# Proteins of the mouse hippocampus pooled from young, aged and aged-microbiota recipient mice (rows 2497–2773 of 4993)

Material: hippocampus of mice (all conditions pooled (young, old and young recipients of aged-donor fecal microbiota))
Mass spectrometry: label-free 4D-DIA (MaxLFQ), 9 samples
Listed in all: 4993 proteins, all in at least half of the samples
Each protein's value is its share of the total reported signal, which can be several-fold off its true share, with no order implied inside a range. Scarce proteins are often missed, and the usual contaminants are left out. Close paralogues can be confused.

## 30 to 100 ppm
Abcb9
Abl2
Acy1
Agap1
Ankrd28
Apeh
Aplp2
Arfgef2
Arhgef12
Atl2
Becn1
Birc6
C3
Cavin1
Cmip
Cnot1
Cnot10
Col4a1
Crat
Dars2
Dctn6
Ddn
Dennd1a
Dnm2
Dyrk1a
Ecsit
Eif5b
Elp3
Eps8
Faf2
Fam171a2
Fermt2
Fgfr1op2
Fmn2
Fn1
Fnbp1
Fto
G3bp1
Gpc5
Gramd1b
Hap1
Ide
Inf2
Ipo4
Ipo9
Larp1
Lman2l
Mgrn1
Mitochondrial
Mmab
Mrpl11
Mrpl21
Mrps28
Nav1
Ndufb4
Nudt16l1
Otud6b
P2rx7
Pcbp3
Pdxdc1
Pfdn6
Phkb
Pik3r2
Pkp2
Plch2
Plgrkt
Ppp1r21
Ppp6r2
Ptk2
Rabepk
Rabgef1
Rasgrf1
Rbbp5
Rell2
Rgs10
Rpl26
Rptor
Sec14l2
Sec61a1
Sgsm1
Sipa1l3
Slc24a4
Snrpa1
Snx17
Sqor
Stt3a
Stxbp3
Syn3
Tbce
Thsd7a
Trp53i11
Tsfm
Ttc19
Ube2z
Uchl3
Vps16
Vps33a
Wnk1

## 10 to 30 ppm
Abcb7
Abhd3
Acbd3
Acsl4
Ago1
Agpat5
Agrn
Akap12
Aldh4a1
Ampd3
Ankfy1
Arl2bp
Armt1
Asap2
Asphd2
Ate1
Atg7
Atp13a1
Atrn
Bbs1
Bltp3b
Bmerb1
Ca7
Cacng2
Cbl
Ccdc124
Ccdc22
Ccdc47
Cd2bp2
Cdc16
Cdk17
Chm
Cit
Clec2l
Clip1
Cmc4
Cntnap4
Coq5
Cpeb3
Cpt1a
Crocc
Ctsl
D3Ertd751e
Dbt
Dcaf11
Dcaf7
Derpc
Des
Dhrs7b
Dnajb12
Dnajc3
Dsp
Eif2a
Eif3d
Emc6
Emc8
Epha5
Ermp1
Esyt2
Exog
Exosc8
Extl2
Fam117b
Fam120c
Fam169a
Fam234b
Fdx2
Fga
Flna
Fsd1
Fth1
Gart
Gfm1
Gfra2
Glb1
Gldc
Gria4
Hapln4
Hddc2
Hip1
Hp
Hp1bp3
Ica1
Iqcb1
Iqsec3
Itgb1
Jakmip1
Lama4
Lemd3
Lrrc40
Luzp1
Lyrm4
Lztfl1
Lzts3
Mecr
Mical3
Mindy2
Mms19
Mob2
Mprip
Mrpl13
Mrs2
Nagk
Ncln
Ncoa7
Nell2
Neo1
Nploc4
Nrbf2
Nrp1
Nrp2
Nt5c3b
Nudt21
Ocrl
Ogfr
Oxsm
Pabpn1
Parp1
Pdpr
Pgm3
Plekha6
Plekhb1
Plin3
Pmm2
Prkaa2
Prph
Ptbp1
Ptpn4
Ralbp1
Rap1gap2
Rapgefl1
Rbm25
Rcc1
Reps2
Rnf25
Rtn4ip1
Sars2
Scn8a
Sdhaf4
Sema4b
Setd3
Sf1
Sft2d2
Slc4a8
Slirp
Smad2
Smc3
Smpd1
Sorl1
Spast
Spata2l
Spred1
Srp14
Stk39
Stt3b
Sv2c
Tagln
Tamalin
Tax1bp1
Tbck
Tdrkh
Tenm4
Tmed4
Tmem106b
Tmem160
Tmem263
Tom1l1
Tpr
Tra2a
Trrap
Ttbk1
Ttc39c
U2af1
U2surp
Vars2
Vkorc1l1
Wdr45
Ythdf3
Zbtb18